**Oryza sativa Os02g0652600 Os02g0652600 protein**

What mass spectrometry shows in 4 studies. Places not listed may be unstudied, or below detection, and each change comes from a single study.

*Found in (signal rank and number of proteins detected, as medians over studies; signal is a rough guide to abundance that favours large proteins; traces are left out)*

• seedling; rank 1000 of 4200 (1 study)
• leaf; rank 1600 of 8200 (2 studies, 620 to 2600)
• shoot (Oryza sativa with Rhizoctonia solani); rank 2400 of 4300 (1 study)
• shoot; rank 2600 of 4300 (1 study)